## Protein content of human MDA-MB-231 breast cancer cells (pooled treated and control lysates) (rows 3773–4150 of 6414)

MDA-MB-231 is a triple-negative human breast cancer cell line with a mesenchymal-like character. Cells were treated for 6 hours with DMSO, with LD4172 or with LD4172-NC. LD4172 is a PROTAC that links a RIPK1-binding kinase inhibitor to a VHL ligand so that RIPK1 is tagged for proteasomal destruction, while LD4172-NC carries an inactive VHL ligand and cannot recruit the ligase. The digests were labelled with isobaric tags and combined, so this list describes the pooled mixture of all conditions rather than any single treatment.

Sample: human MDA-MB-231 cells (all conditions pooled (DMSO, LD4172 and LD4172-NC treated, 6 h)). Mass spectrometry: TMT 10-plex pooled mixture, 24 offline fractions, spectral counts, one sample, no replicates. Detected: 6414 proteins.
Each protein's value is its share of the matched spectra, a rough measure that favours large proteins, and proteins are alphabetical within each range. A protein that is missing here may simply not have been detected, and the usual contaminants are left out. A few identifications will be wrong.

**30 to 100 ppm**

| Symbol | Accession |
| --- | --- |
| AASDHPPT | Q9NRN7 |
| AATF | Q9NY61 |
| ABCA2 | Q9BZC7 |
| ABTB2 | Q8N961 |
| ACOT4 | Q8N9L9 |
| ACP2 | P11117 |
| ACYP2 | P14621 |
| ADAT3 | Q96EY9 |
| AFG2B | Q9BVQ7 |
| AGR2 | O95994 |
| AIDA | Q96BJ3 |
| AK6 | Q9Y3D8 |
| AKR1C3 | P42330 |
| ALDH3A2 | P51648 |
| ALG9 | Q9H6U8 |
| ANAPC2 | Q9UJX6 |
| ANO10 | Q9NW15 |
| AP3S1 | Q92572 |
| AP4B1 | Q9Y6B7 |
| AP5S1 | Q9NUS5 |
| APOE | P02649 |
| ARHGAP10 | A1A4S6 |
| ARIH2 | O95376 |
| ARK2N | Q96B23 |
| ARL3 | P36405 |
| ARMH3 | Q5T2E6 |
| ARNT | P27540 |
| ASAH1 | Q13510 |
| ATG13 | O75143 |
| ATG5 | Q9H1Y0 |
| ATOX1 | O00244 |
| ATP11C | Q8NB49 |
| ATP5F1D | P30049 |
| ATP6V1G1 | O75348 |
| AZI2 | Q9H6S1 |
| BCL2L12 | Q9HB09 |
| BLOC1S3 | Q6QNY0 |
| BRD3 | Q15059 |
| BTBD10 | Q9BSF8 |
| BTBD2 | Q9BX70 |
| BTN3A2 | P78410 |
| BUD13 | Q9BRD0 |
| BUD31 | P41223 |
| C19orf47 | Q8N9M1 |
| C1orf52 | Q8N6N3 |
| C8orf82 | Q6P1X6 |
| CACTIN | Q8WUQ7 |
| CACUL1 | Q86Y37 |
| CARD10 | Q9BWT7 |
| CARD6 | Q9BX69 |
| CASP7 | P55210 |
| CBL | P22681 |
| CCDC12 | Q8WUD4 |
| CCDC137 | Q6PK04 |
| CCNYL1 | Q8N7R7 |
| CD47 | Q08722 |
| CD81 | P60033 |
| CD9 | P21926 |
| CDC42EP1 | Q00587 |
| CDC6 | Q99741 |
| CDCA3 | Q99618 |
| CDCA7L | Q96GN5 |
| CDK16 | Q00536 |
| CENATAC | Q86UT8 |
| CEP78 | Q5JTW2 |
| CHD3 | Q12873 |
| CHMP1A | Q9HD42 |
| CHMP1B | Q7LBR1 |
| CHMP5 | Q9NZZ3 |
| CLGN | O14967 |
| CLIC3 | O95833 |
| CLNS1A | P54105 |
| CMPK1 | P30085 |
| COPS7B | Q9H9Q2 |
| COX7A2 | P14406 |
| CPNE2 | Q96FN4 |
| CRISPLD2 | Q9H0B8 |
| CSNK1A1 | P48729 |
| CSNK1G3 | Q9Y6M4 |
| CSRP1 | P21291 |
| CUEDC2 | Q9H467 |
| CWF19L1 | Q69YN2 |
| CYLD | Q9NQC7 |
| CYP51A1 | Q16850 |
| DAZAP1 | Q96EP5 |
| DCK | P27707 |
| DCUN1D3 | Q8IWE4 |
| DEF8 | Q6ZN54 |
| DENND10P1/DENND10 | Q6NSW5 |
| DENR | O43583 |
| DLG3 | Q92796 |
| DOCK11 | Q5JSL3 |
| DOCK2 | Q92608 |
| DOHH | Q9BU89 |
| DOT1L | Q8TEK3 |
| DTNBP1 | Q96EV8 |
| DUSP3 | P51452 |
| EDEM3 | Q9BZQ6 |
| EIF3K | Q9UBQ5 |
| ELMOD2 | Q8IZ81 |
| ELOB | Q15370 |
| ELP6 | Q0PNE2 |
| EMSY | Q7Z589 |
| EVI2B | P34910 |
| EXO1 | Q9UQ84 |
| EXOC6 | Q8TAG9 |
| EXOSC2 | Q13868 |
| EXOSC5 | Q9NQT4 |
| EXOSC9 | Q06265 |
| FAM76B | Q5HYJ3 |
| FANCD2 | Q9BXW9 |
| FANCI | Q9NVI1 |
| FASTKD2 | Q9NYY8 |
| FBXL20 | Q96IG2 |
| FBXO22 | Q8NEZ5 |
| FECH | P22830 |
| FERMT1 | Q9BQL6 |
| FOSL2 | P15408 |
| FTO | Q9C0B1 |
| FUCA2 | Q9BTY2 |
| GAB1 | Q13480 |
| GALK2 | Q01415 |
| GALNT1 | Q10472 |
| GET3 | O43681 |
| GFER | P55789 |
| GINS1 | Q14691 |
| GNAI1 | P63096 |
| GNB1 | P62873 |
| GNB4 | Q9HAV0 |
| GNPNAT1 | Q96EK6 |
| GOLGA7 | Q7Z5G4 |
| GOLM2 | Q6P4E1 |
| GPATCH11 | Q8N954 |
| GPD1L | Q8N335 |
| GPN3 | Q9UHW5 |
| GRB10 | Q13322 |
| GRHPR | Q9UBQ7 |
| GSTCD | Q8NEC7 |
| GSTK1 | Q9Y2Q3 |
| GSTT2/GSTT2B | P0CG29 |
| GTF2A2 | P52657 |
| GTPBP1 | O00178 |
| GUK1 | Q16774 |
| GYS1 | P13807 |
| HABP4 | Q5JVS0 |
| HDHD5 | Q9BXW7 |
| HMG20A | Q9NP66 |
| HMGB1 | P09429 |
| HMGN5 | P82970 |
| HMOX1 | P09601 |
| HPS6 | Q86YV9 |
| HSCB | Q8IWL3 |
| HSD17B12 | Q53GQ0 |
| HSPA2 | P54652 |
| HYCC1 | Q9BYI3 |
| IBTK | Q9P2D0 |
| IDH3A | P50213 |
| IFNGR1 | P15260 |
| IL1RAP | Q9NPH3 |
| IMPA2 | O14732 |
| ING5 | Q8WYH8 |
| INPP5A | Q14642 |
| INTS11 | Q5TA45 |
| INTS6 | Q9UL03 |
| ISOC1 | Q96CN7 |
| JAG1 | P78504 |
| KCTD10 | Q9H3F6 |
| KCTD12 | Q96CX2 |
| KCTD9 | Q7L273 |
| KDM5A | P29375 |
| KIF22 | Q14807 |
| KLHL4 | Q9C0H6 |
| KMT2D | O14686 |
| KRR1 | Q13601 |
| LGMN | Q99538 |
| LMAN2L | Q9H0V9 |
| LMTK2 | Q8IWU2 |
| LOX | P28300 |
| LOXL4 | Q96JB6 |
| LRRC1 | Q9BTT6 |
| LSM2 | Q9Y333 |
| LSM4 | Q9Y4Z0 |
| LZTS2 | Q9BRK4 |
| MAFG | O15525 |
| MAP3K3 | Q99759 |
| MAP4K2 | Q12851 |
| MASTL | Q96GX5 |
| MBD1 | Q9UIS9 |
| MCC | P23508 |
| MED16 | Q9Y2X0 |
| MEMO1 | Q9Y316 |
| METTL26 | Q96S19 |
| METTL3 | Q86U44 |
| MFF | Q9GZY8 |
| MFSD6 | Q6ZSS7 |
| MGME1 | Q9BQP7 |
| MGRN1 | O60291 |
| MINDY3 | Q9H8M7 |
| MON1A | Q86VX9 |
| MOSPD2 | Q8NHP6 |
| MPI | P34949 |
| MRPL48 | Q96GC5 |
| MRPS31 | Q92665 |
| MTCH2 | Q9Y6C9 |
| MTHFD2 | P13995 |
| MTO1 | Q9Y2Z2 |
| NAA50 | Q9GZZ1 |
| NAB2 | Q15742 |
| NAGLU | P54802 |
| NAGPA | Q9UK23 |
| NAPRT | Q6XQN6 |
| NAXE | Q8NCW5 |
| NDUFA6 | P56556 |
| NEB | P20929 |
| NIN | Q8N4C6 |
| NIPSNAP1 | Q9BPW8 |
| NIT1 | Q86X76 |
| NMD3 | Q96D46 |
| NMT1 | P30419 |
| NOP53 | Q9NZM5 |
| NSD3 | Q9BZ95 |
| NT5DC1 | Q5TFE4 |
| NT5DC2 | Q9H857 |
| NUP37 | Q8NFH4 |
| NXN | Q6DKJ4 |
| OASL | Q15646 |
| OCLN | Q16625 |
| OTULIN | Q96BN8 |
| PAG1 | Q9NWQ8 |
| PAK1IP1 | Q9NWT1 |
| PAM | P19021 |
| PCLO | Q9Y6V0 |
| PDCL | Q13371 |
| PEA15 | Q15121 |
| PEF1 | Q9UBV8 |
| PEX11B | O96011 |
| PEX6 | Q13608 |
| PFDN6 | O15212 |
| PHC2 | Q8IXK0 |
| PHF2 | O75151 |
| PHKA1 | P46020 |
| PHKB | Q93100 |
| PHKG2 | P15735 |
| PIGS | Q96S52 |
| PIN1 | Q13526 |
| PITPNA | Q00169 |
| PLD3 | Q8IV08 |
| PLSCR3 | Q9NRY6 |
| PM20D2 | Q8IYS1 |
| POLE3 | Q9NRF9 |
| POLR2D | O15514 |
| PPIL3 | Q9H2H8 |
| PPP2R5E | Q16537 |
| PPP3CC | P48454 |
| PPP4C | P60510 |
| PRCC | Q92733 |
| PRXL2B | Q8TBF2 |
| PSMD10 | O75832 |
| PSPH | P78330 |
| PTTG1 | O95997 |
| PUS7L | Q9H0K6 |
| PYCARD | Q9ULZ3 |
| QKI | Q96PU8 |
| RAB23 | Q9ULC3 |
| RAP2B | P61225 |
| RBMX2 | Q9Y388 |
| RCOR1 | Q9UKL0 |
| RDH13 | Q8NBN7 |
| REEP3 | Q6NUK4 |
| REXO4 | Q9GZR2 |
| RIOX2 | Q8IUF8 |
| RNF181 | Q9P0P0 |
| RPAP2 | Q8IXW5 |
| RPL21 | P46778 |
| RPL37 | P61927 |
| RPRD1A | Q96P16 |
| RPS26 | P62854 |
| RRAS2 | P62070 |
| RRM2B | Q7LG56 |
| RSU1 | Q15404 |
| S100A10 | P60903 |
| SAA2 | P0DJI9 |
| SARNP | P82979 |
| SCAMP1 | O15126 |
| SCAMP2 | O15127 |
| SCARB2 | Q14108 |
| SCO1 | O75880 |
| SEC14L2 | O76054 |
| SELENOK | Q9Y6D0 |
| SEMA4B | Q9NPR2 |
| SEPTIN10 | Q9P0V9 |
| SH2B1 | Q9NRF2 |
| SH2D4A | Q9H788 |
| SH3BP5L | Q7L8J4 |
| SHANK2 | Q9UPX8 |
| SMURF1 | Q9HCE7 |
| SMYD5 | Q6GMV2 |
| SNAPC1 | Q16533 |
| SNRPE | P62304 |
| SNX15 | Q9NRS6 |
| SNX3 | O60493 |
| SNX8 | Q9Y5X2 |
| SPC25 | Q9HBM1 |
| SPCS3 | P61009 |
| SPRYD7 | Q5W111 |
| SRR | Q9GZT4 |
| SRSF5 | Q13243 |
| SSBP1 | Q04837 |
| SSR4 | P51571 |
| STAMBPL1 | Q96FJ0 |
| STIM2 | Q9P246 |
| STK26 | Q9P289 |
| SYNGR2 | O43760 |
| SYNJ2BP | P57105 |
| TAF6L | Q9Y6J9 |
| TAF8 | Q7Z7C8 |
| TBC1D10A | Q9BXI6 |
| TCEAL3 | Q969E4 |
| TCF25 | Q9BQ70 |
| TCHP | Q9BT92 |
| TDP1 | Q9NUW8 |
| TDRD3 | Q9H7E2 |
| TDRD5 | Q8NAT2 |
| TFB2M | Q9H5Q4 |
| THOC7 | Q6I9Y2 |
| THSD4 | Q6ZMP0 |
| TMED5 | Q9Y3A6 |
| TMED9 | Q9BVK6 |
| TMEM109 | Q9BVC6 |
| TMEM201 | Q5SNT2 |
| TMEM33 | P57088 |
| TMSB4X | P62328 |
| TMTC3 | Q6ZXV5 |
| TMX2 | Q9Y320 |
| TNFRSF10A | O00220 |
| TPP1 | O14773 |
| TRAPPC6B | Q86SZ2 |
| TRIM5 | Q9C035 |
| TSTD1 | Q8NFU3 |
| TTF2 | Q9UNY4 |
| TUBA1C | Q9BQE3 |
| TXNDC12 | O95881 |
| TXNDC17 | Q9BRA2 |
| TXNRD2 | Q9NNW7 |
| UBASH3B | Q8TF42 |
| UBE2E2 | Q96LR5 |
| UBE2S | Q16763 |
| UBL4A | P11441 |
| UBL5 | Q9BZL1 |
| UEVLD | Q8IX04 |
| UGGT2 | Q9NYU1 |
| UPF3A | Q9H1J1 |
| UQCRH | P07919 |
| USE1 | Q9NZ43 |
| USF1 | P22415 |
| VAC14 | Q08AM6 |
| VAMP8 | Q9BV40 |
| VANGL1 | Q8TAA9 |
| VARS2 | Q5ST30 |
| VDAC3 | Q9Y277 |
| VPS28 | Q9UK41 |
| WBP2 | Q969T9 |
| WDR24 | Q96S15 |
| WDR37 | Q9Y2I8 |
| WDR77 | Q9BQA1 |
| XRCC1 | P18887 |
| YARS2 | Q9Y2Z4 |
| YEATS2 | Q9ULM3 |
| YME1L1 | Q96TA2 |
| ZDHHC5 | Q9C0B5 |
| ZDHHC6 | Q9H6R6 |
| ZHX2 | Q9Y6X8 |
| ZHX3 | Q9H4I2 |
| ZMYM2 | Q9UBW7 |
| ZNF512 | Q96ME7 |
| ZNF592 | Q92610 |
| ZNRF2 | Q8NHG8 |
| ZYG11B | Q9C0D3 |